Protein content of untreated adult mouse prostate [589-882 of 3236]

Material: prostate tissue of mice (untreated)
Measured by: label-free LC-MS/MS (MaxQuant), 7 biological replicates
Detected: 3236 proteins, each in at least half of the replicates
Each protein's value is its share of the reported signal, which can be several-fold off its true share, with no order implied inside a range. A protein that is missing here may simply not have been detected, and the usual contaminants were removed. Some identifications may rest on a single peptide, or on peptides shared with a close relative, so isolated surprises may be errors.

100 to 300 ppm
Histo-blood group ABO system transferase (Abo) [P38649]; Costars family protein ABRACL (Abracl) [Q4KML4]; Short-chain specific acyl-CoA dehydrogenase, mitochondrial (Acads) [Q07417]; Angiotensin-converting enzyme (Ace) [P09470]; Long-chain-fatty-acid--CoA ligase 1 (Acsl1) [P41216]; Alpha-centractin (Actr1a) [P61164]; Adenosine kinase (Adk) [P55264]; Alpha-2-HS-glycoprotein (Ahsg) [P29699]; CD166 antigen (Alcam) [Q61490].
THO complex subunit 4 (Alyref) [O08583]; Aminomethyltransferase, mitochondrial (Amt) [Q8CFA2]; Acidic leucine-rich nuclear phosphoprotein 32 family member B (Anp32b) [Q9EST5]; Annexin A11 (Anxa11) [P97384]; Annexin A3 (Anxa3) [O35639]; AP-1 complex subunit beta-1 (Ap1b1) [O35643]; DNA repair nuclease/redox regulator APEX1 (Apex1) [P28352]; Apolipoprotein F (Apof) [Q91V80]; ADP-ribosylation factor 6 (Arf6) [P62331].
PRA1 family protein 3 (Arl6ip5) [Q8R5J9]; Actin-related protein 2/3 complex subunit 2 (Arpc2) [Q9CVB6]; Actin-related protein 2/3 complex subunit 3 (Arpc3) [Q9JM76]; Actin-related protein 2/3 complex subunit 5 (Arpc5) [Q9CPW4]; Acid ceramidase (Asah1) [Q9WV54]; Argininosuccinate lyase (Asl) [Q91YI0]; Isoaspartyl peptidase/L-asparaginase (Asrgl1) [Q8C0M9]; Potassium-transporting ATPase alpha chain 2 (Atp12a) [Q9Z1W8]; V-type proton ATPase catalytic subunit A (Atp6v1a) [P50516].
V-type proton ATPase subunit B, brain isoform (Atp6v1b2) [P62814]; Flavin reductase (NADPH) (Blvrb) [Q923D2]; Bisphosphoglycerate mutase (Bpgm) [P15327]; Complement C1s-1 subcomponent (C1s2) [Q8CFG8]; Calcium/calmodulin-dependent protein kinase type II subunit gamma (Camk2g) [Q923T9]; Macrophage-capping protein (Capg) [P24452]; Calpain-1 catalytic subunit (Capn1) [O35350]; Calpain small subunit 1 (Capns1) [O88456]; F-actin-capping protein subunit beta (Capzb) [P47757].
Caveolae-associated protein 3 (Cavin3) [Q91VJ2]; Chromobox protein homolog 3 (Cbx3) [P23198]; T-complex protein 1 subunit epsilon (Cct5) [P80316]; CD9 antigen (Cd9) [P40240]; Hsp90 co-chaperone Cdc37 (Cdc37) [Q61081]; Cadherin-1 (Cdh1) [P09803]; CDK5 regulatory subunit-associated protein 3 (Cdk5rap3) [Q99LM2]; Cell adhesion molecule CEACAM1 (Ceacam1) [P31809]; Carboxylesterase 1D (Ces1d) [Q8VCT4].
Cofilin-2 (Cfl2) [P45591]; Coiled-coil-helix-coiled-coil-helix domain-containing protein 2 (Chchd2) [Q9D1L0]; CDGSH iron-sulfur domain-containing protein 2 (Cisd2) [Q9CQB5]; Claudin-7 (Cldn7) [Q9Z261]; Chloride intracellular channel protein 1 (Clic1) [Q9Z1Q5]; Chloride intracellular channel protein 4 (Clic4) [Q9QYB1]; Clathrin interactor 1 (Clint1) [Q99KN9]; Calponin-3 (Cnn3) [Q9DAW9]; Catechol O-methyltransferase (Comt) [O88587].
Coatomer subunit zeta-2 (Copz2) [Q9JHH9]; Cysteine-rich protein 1 (Crip1) [P63254]; Cysteine-rich protein 2 (Crip2) [Q9DCT8]; Lambda-crystallin homolog (Cryl1) [Q99KP3]; Cathepsin B (Ctsb) [P10605]; Cytochrome b5 type B (Cyb5b) [Q9CQX2]; Cytochrome c1, heme protein, mitochondrial (Cyc1) [Q9D0M3]; Cysteine-rich and transmembrane domain-containing protein 1 (Cystm1) [Q8K353]; Dynactin subunit 2 (Dctn2) [Q99KJ8].
ATP-dependent RNA helicase DDX3X (Ddx3x) [Q62167]; Beta-defensin 1 (Defb1) [P56386]; Dihydrolipoyllysine-residue acetyltransferase component of pyruvate dehydrogenase complex, mitochondrial (Dlat) [Q8BMF4]; Dihydrolipoyl dehydrogenase, mitochondrial (Dld) [O08749]; DnaJ homolog subfamily A member 2 (Dnaja2) [Q9QYJ0]; DnaJ homolog subfamily C member 8 (Dnajc8) [Q6NZB0]; Aspartyl aminopeptidase (Dnpep) [Q9Z2W0]; Dolichol-phosphate mannosyltransferase subunit 3 (Dpm3) [Q9D1Q4]; Dihydropyrimidinase-related protein 2 (Dpysl2) [O08553].
Dual specificity protein phosphatase 3 (Dusp3) [Q9D7X3]; Cytoplasmic dynein 1 heavy chain 1 (Dync1h1) [Q9JHU4]; Dynein light chain 2, cytoplasmic (Dynll2) [Q9D0M5]; Dynein light chain roadblock-type 1 (Dynlrb1) [P62627]; Endothelial differentiation-related factor 1 (Edf1) [Q9JMG1]; EF-hand domain-containing protein D2 (Efhd2) [Q9D8Y0]; Eukaryotic translation initiation factor 1 (Eif1) [P48024]; Eukaryotic translation initiation factor 1A (Eif1a) [Q60872]; Eukaryotic translation initiation factor 2 subunit 1 (Eif2s1) [Q6ZWX6].
Eukaryotic translation initiation factor 2 subunit 2 (Eif2s2) [Q99L45]; Eukaryotic translation initiation factor 2 subunit 3, X-linked (Eif2s3x) [Q9Z0N1]; Eukaryotic translation initiation factor 3 subunit F (Eif3f) [Q9DCH4]; Eukaryotic translation initiation factor 3 subunit J-A (Eif3j1) [Q3UGC7]; Eukaryotic translation initiation factor 4H (Eif4h) [Q9WUK2]; ELAV-like protein 1 (Elavl1) [P70372]; Elongin-B (Elob) [P62869]; Beta-enolase (Eno3) [P21550]; Ectonucleoside triphosphate diphosphohydrolase 2 (Entpd2) [O55026].
Epoxide hydrolase 1 (Ephx1) [Q9D379]; Bifunctional glutamate/proline--tRNA ligase (Eprs1) [Q8CGC7]; Erlin-2 (Erlin2) [Q8BFZ9]; Fatty acid-binding protein 5 (Fabp5) [Q05816]; Protein FAM3D (Fam3d) [P97805]; Phenylalanine--tRNA ligase alpha subunit (Farsa) [Q8C0C7]; Phenylalanine--tRNA ligase beta subunit (Farsb) [Q9WUA2]; Fumarate hydratase, mitochondrial (Fh) [P97807]; Ferritin light chain 1 (Ftl1) [P29391].
Glycine--tRNA ligase (Gars1) [Q9CZD3]; Glutamine amidotransferase-like class 1 domain-containing protein 3, mitochondrial (Gatd3) [Q9D172]; Rab GDP dissociation inhibitor alpha (Gdi1) [P50396]; Glutamine--fructose-6-phosphate aminotransferase [isomerizing] 1 (Gfpt1) [P47856]; Glutamate dehydrogenase 1, mitochondrial (Glud1) [P26443]; GDP-mannose 4,6 dehydratase (Gmds) [Q8K0C9]; Guanine nucleotide-binding protein G(I)/G(S)/G(O) subunit gamma-5 (Gng5) [Q80SZ7]; Glutathione peroxidase 1 (Gpx1) [P11352]; Glutathione peroxidase 3 (Gpx3) [P46412].
Maleylacetoacetate isomerase (Gstz1) [Q9WVL0]; Hepatoma-derived growth factor (Hdgf) [P51859]; Hepatoma-derived growth factor-related protein 3 (Hdgfl3) [Q9JMG7]; Heterogeneous nuclear ribonucleoprotein A1 (Hnrnpa1) [P49312]; Heterogeneous nuclear ribonucleoprotein H (Hnrnph1) [O35737]; Heterochromatin protein 1-binding protein 3 (Hp1bp3) [Q3TEA8]; Hemopexin (Hpx) [Q91X72]; Estradiol 17-beta-dehydrogenase 11 (Hsd17b11) [Q9EQ06]; Heat shock 70 kDa protein 4 (Hspa4) [Q61316].
Isocitrate dehydrogenase [NAD] subunit alpha, mitochondrial (Idh3a) [Q9D6R2]; Immediate early response 3-interacting protein 1 (Ier3ip1) [Q9CR20]; Immunoglobulin kappa constant (Igkc) [P01837]; Scaffold protein ILK (Ilk) [O55222]; MICOS complex subunit Mic60 (Immt) [Q8CAQ8]; Inositol monophosphatase 1 (Impa1) [O55023]; Ras GTPase-activating-like protein IQGAP2 (Iqgap2) [Q3UQ44]; Integrin beta-1 (Itgb1) [P09055]; Isovaleryl-CoA dehydrogenase, mitochondrial (Ivd) [Q9JHI5].
Lysine--tRNA ligase (Kars1) [Q99MN1]; Alpha-ketoglutarate dehydrogenase component 4 (Kgd4) [Q9CQX8]; Far upstream element-binding protein 2 (Khsrp) [Q3U0V1]; Keratin, type II cytoskeletal 7 (Krt7) [Q9DCV7]; Dolichyl-diphosphooligosaccharide--protein glycosyltransferase subunit KCP2 (Krtcap2) [Q5RL79]; Plastin-2 (Lcp1) [Q61233]; L-lactate dehydrogenase B chain (Ldhb) [P16125]; Lamin-B1 (Lmnb1) [P14733]; Leukotriene A-4 hydrolase (Lta4h) [P24527].
Dolichyl-diphosphooligosaccharide--protein glycosyltransferase subunit MAGT1 (Magt1) [Q9CQY5]; S-adenosylmethionine synthase isoform type-2 (Mat2a) [Q3THS6]; Mast cell protease 4 (Mcpt4) [P21812]; Mannose-P-dolichol utilization defect 1 protein (Mpdu1) [Q9R0Q9]; Myelin protein P0 (Mpz) [P27573]; Moesin (Msn) [P26041]; Metallothionein-2 (Mt2) [P02798]; Major urinary protein 6 (Mup6) [P02762]; Myosin light chain 3 (Myl3) [P09542].
Nicotinamide phosphoribosyltransferase (Nampt) [Q99KQ4]; Nucleosome assembly protein 1-like 4 (Nap1l4) [Q78ZA7]; Alpha-soluble NSF attachment protein (Napa) [Q9DB05]; ATP-dependent (S)-NAD(P)H-hydrate dehydratase (Naxd) [Q9CZ42]; NAD(P)H-hydrate epimerase (Naxe) [Q8K4Z3]; NADH dehydrogenase [ubiquinone] 1 alpha subcomplex subunit 12 (Ndufa12) [Q7TMF3]; NADH dehydrogenase [ubiquinone] 1 alpha subcomplex subunit 2 (Ndufa2) [Q9CQ75]; NADH dehydrogenase [ubiquinone] 1 alpha subcomplex subunit 5 (Ndufa5) [Q9CPP6]; NADH dehydrogenase [ubiquinone] 1 alpha subcomplex subunit 7 (Ndufa7) [Q9Z1P6].
NADH dehydrogenase [ubiquinone] 1 beta subcomplex subunit 1 (Ndufb1) [P0DN34]; NADH dehydrogenase [ubiquinone] 1 beta subcomplex subunit 10 (Ndufb10) [Q9DCS9]; NADH dehydrogenase [ubiquinone] 1 beta subcomplex subunit 4 (Ndufb4) [Q9CQC7]; NADH dehydrogenase [ubiquinone] 1 subunit C2 (Ndufc2) [Q9CQ54]; NADH-ubiquinone oxidoreductase 75 kDa subunit, mitochondrial (Ndufs1) [Q91VD9]; Ubiquitin-like protein NEDD8 (Nedd8) [P29595]; Non-POU domain-containing octamer-binding protein (Nono) [Q99K48]; 5'(3')-deoxyribonucleotidase, cytosolic type (Nt5c) [Q9JM14]; Ornithine aminotransferase, mitochondrial (Oat) [P29758].
2-oxoglutarate dehydrogenase complex component E1 (Ogdh) [Q60597]; Oligosaccharyltransferase complex subunit OSTC (Ostc) [Q78XF5]; MLV-related proviral Env polyprotein (P10404); Prostate and testis expressed protein 14 (Pate14) [Q3UN54]; PRKC apoptosis WT1 regulator protein (Pawr) [Q925B0]; Poly(rC)-binding protein 2 (Pcbp2) [Q61990]; Programmed cell death protein 4 (Pdcd4) [Q61823]; Programmed cell death 6-interacting protein (Pdcd6ip) [Q9WU78]; Pyruvate dehydrogenase E1 component subunit alpha, somatic form, mitochondrial (Pdha1) [P35486].
Pyruvate dehydrogenase E1 component subunit beta, mitochondrial (Pdhb) [Q9D051]; PDZ and LIM domain protein 7 (Pdlim7) [Q3TJD7]; Pyridoxal kinase (Pdxk) [Q8K183]; Phosphoacetylglucosamine mutase (Pgm3) [Q9CYR6]; Phosphoglucomutase-like protein 5 (Pgm5) [Q8BZF8]; Glycerol-3-phosphate phosphatase (Pgp) [Q8CHP8]; 14 kDa phosphohistidine phosphatase (Phpt1) [Q9DAK9]; Polymeric immunoglobulin receptor (Pigr) [O70570]; Phosphatidylinositol transfer protein alpha isoform (Pitpna) [P53810].
Polycystin-1-like protein 1 (Pkd1l1) [Q8R526]; Perilipin-3 (Plin3) [Q9DBG5]; Inactive pancreatic lipase-related protein 1 (Pnliprp1) [Q5BKQ4]; Protein phosphatase 1 regulatory subunit 12A (Ppp1r12a) [Q9DBR7]; Pre-mRNA-processing factor 19 (Prpf19) [Q99KP6]; Ribose-phosphate pyrophosphokinase 1 (Prps1) [Q9D7G0]; Prosaposin (Psap) [Q61207]; Proteasome subunit alpha type-2 (Psma2) [P49722]; Proteasome subunit beta type-2 (Psmb2) [Q9R1P3].
Proteasome subunit beta type-4 (Psmb4) [P99026]; Proteasome subunit beta type-6 (Psmb6) [Q60692]; Proteasome subunit beta type-7 (Psmb7) [P70195]; 26S proteasome regulatory subunit 4 (Psmc1) [P62192]; 26S proteasome regulatory subunit 7 (Psmc2) [P46471]; 26S proteasome regulatory subunit 6A (Psmc3) [O88685]; 26S proteasome regulatory subunit 8 (Psmc5) [P62196]; 26S proteasome regulatory subunit 10B (Psmc6) [P62334]; 26S proteasome non-ATPase regulatory subunit 11 (Psmd11) [Q8BG32].
26S proteasome non-ATPase regulatory subunit 12 (Psmd12) [Q9D8W5]; 26S proteasome non-ATPase regulatory subunit 13 (Psmd13) [Q9WVJ2]; 26S proteasome non-ATPase regulatory subunit 4 (Psmd4) [O35226]; Proteasome activator complex subunit 2 (Psme2) [P97372]; Prostaglandin E synthase (Ptges) [Q9JM51]; Prostaglandin reductase 1 (Ptgr1) [Q91YR9]; Transcriptional regulator protein Pur-beta (Purb) [O35295]; Pregnancy zone protein (Pzp) [Q61838]; Glutamine--tRNA ligase (Qars1) [Q8BML9].
Dihydropteridine reductase (Qdpr) [Q8BVI4]; Ras-related protein Rab-10 (Rab10) [P61027]; Ras-related protein Rab-14 (Rab14) [Q91V41]; Ras-related protein Rab-18 (Rab18) [P35293]; Ras-related protein Rab-1B (Rab1b) [Q9D1G1]; UV excision repair protein RAD23 homolog B (Rad23b) [P54728]; Ras-related protein Ral-A (Rala) [P63321]; Ran-specific GTPase-activating protein (Ranbp1) [P34022]; Histone-binding protein RBBP4 (Rbbp4) [Q60972].
RNA-binding protein 3 (Rbm3) [O89086]; Retinol-binding protein 1 (Rbp1) [Q00915]; Receptor expression-enhancing protein 5 (Reep5) [Q60870]; 2-iminobutanoate/2-iminopropanoate deaminase (Rida) [P52760]; Small ribosomal subunit protein uS19 (Rps15) [P62843]; Ras-related protein R-Ras (Rras) [P10833]; Ras suppressor protein 1 (Rsu1) [Q01730]; RNA-splicing ligase RtcB homolog (Rtcb) [Q99LF4]; Protein S100-A11 (S100a11) [P50543].
Small COPII coat GTPase SAR1B (Sar1b) [Q9CQC9]; SAP domain-containing ribonucleoprotein (Sarnp) [Q9D1J3]; 45 kDa calcium-binding protein (Sdf4) [Q61112]; Succinate dehydrogenase [ubiquinone] iron-sulfur subunit, mitochondrial (Sdhb) [Q9CQA3]; Signal peptidase complex catalytic subunit SEC11C (Sec11c) [Q9D8V7]; Protein SEC13 homolog (Sec13) [Q9D1M0]; Protein transport protein Sec23B (Sec23b) [Q9D662]; Methanethiol oxidase (Selenbp1) [P17563]; Septin-7 (Septin7) [O55131].
Alpha-1-antitrypsin 1-5 (Serpina1e) [Q00898]; Leukocyte elastase inhibitor A (Serpinb1a) [Q9D154]; 14-3-3 protein sigma (Sfn) [O70456]; Nucleotide exchange factor SIL1 (Sil1) [Q9EPK6]; S-phase kinase-associated protein 1 (Skp1) [Q9WTX5]; Mitochondrial 2-oxoglutarate/malate carrier protein (Slc25a11) [Q9CR62]; Smoothelin (Smtn) [Q921U8]; Small nuclear ribonucleoprotein F (Snrpf) [P62307]; Sorting nexin-3 (Snx3) [O70492].
Spermidine synthase (Srm) [Q64674]; Signal recognition particle 14 kDa protein (Srp14) [P16254]; Signal recognition particle subunit SRP54 (Srp54) [P14576]; Signal recognition particle subunit SRP68 (Srp68) [Q8BMA6]; Signal recognition particle receptor subunit beta (Srprb) [P47758]; Serine/arginine-rich splicing factor 6 (Srsf6) [Q3TWW8]; Serine/arginine-rich splicing factor 7 (Srsf7) [Q8BL97]; Lupus La protein homolog (Ssb) [P32067]; Translocon-associated protein subunit gamma (Ssr3) [Q9DCF9].
START domain-containing protein 10 (Stard10) [Q9JMD3]; Signal transducer and activator of transcription 5A (Stat5a) [P42230]; Dolichyl-diphosphooligosaccharide--protein glycosyltransferase subunit STT3B (Stt3b) [Q3TDQ1]; Activated RNA polymerase II transcriptional coactivator p15 (Sub1) [P11031]; Succinate--CoA ligase [ADP-forming] subunit beta, mitochondrial (Sucla2) [Q9Z2I9]; Succinate--CoA ligase [GDP-forming] subunit beta, mitochondrial (Suclg2) [Q9Z2I8]; Sulfite oxidase, mitochondrial (Suox) [Q8R086]; Heterogeneous nuclear ribonucleoprotein Q (Syncrip) [Q7TMK9]; Synaptogyrin-2 (Syngr2) [O55101].
Synemin (Synm) [Q70IV5]; Synaptopodin-2 (Synpo2) [Q91YE8]; TAR DNA-binding protein 43 (Tardbp) [Q921F2]; Threonine--tRNA ligase 1, cytoplasmic (Tars1) [Q9D0R2]; Tubulin-specific chaperone A (Tbca) [P48428]; Transcobalamin-2 (Tcn2) [O88968]; T-complex protein 1 subunit alpha (Tcp1) [P11983]; Mitochondrial import inner membrane translocase subunit Tim13 (Timm13) [P62075]; Transmembrane 9 superfamily member 2 (Tm9sf2) [P58021].
Transmembrane 9 superfamily member 3 (Tm9sf3) [Q9ET30]; Transmembrane emp24 domain-containing protein 4 (Tmed4) [Q8R1V4]; Voltage-gated monoatomic cation channel TMEM109 (Tmem109) [Q3UBX0]; Thymosin beta-4 (Tmsb4x) [P20065]; Tropomyosin alpha-4 chain (Tpm4) [Q6IRU2]; Tetratricopeptide repeat protein 38 (Ttc38) [A3KMP2]; Elongation factor Tu, mitochondrial (Tufm) [Q8BFR5]; Thioredoxin domain-containing protein 12 (Txndc12) [Q9CQU0]; Thioredoxin domain-containing protein 17 (Txndc17) [Q9CQM5].
Thioredoxin-like protein 1 (Txnl1) [Q8CDN6]; NEDD8-conjugating enzyme Ubc12 (Ube2m) [P61082]; Ubiquilin-1 (Ubqln1) [Q8R317]; Ubiquitin carboxyl-terminal hydrolase isozyme L1 (Uchl1) [Q9R0P9]; E3 UFM1-protein ligase 1 (Ufl1) [Q8CCJ3]; UTP--glucose-1-phosphate uridylyltransferase (Ugp2) [Q91ZJ5]; Cytochrome b-c1 complex subunit 9 (Uqcr10) [Q8R1I1]; Cytochrome b-c1 complex subunit Rieske, mitochondrial (Uqcrfs1) [Q9CR68]; Cytochrome b-c1 complex subunit 6, mitochondrial (Uqcrh) [P99028].
Vesicle-associated membrane protein 3 (Vamp3) [P63024]; Vesicle-associated membrane protein-associated protein B (Vapb) [Q9QY76]; Non-selective voltage-gated ion channel VDAC3 (Vdac3) [Q60931]; Vitamin K epoxide reductase complex subunit 1 (Vkorc1) [Q9CRC0]; WAP four-disulfide core domain protein 3 (Wfdc3) [Q14AE4]; Tyrosine--tRNA ligase, cytoplasmic (Yars1) [Q91WQ3].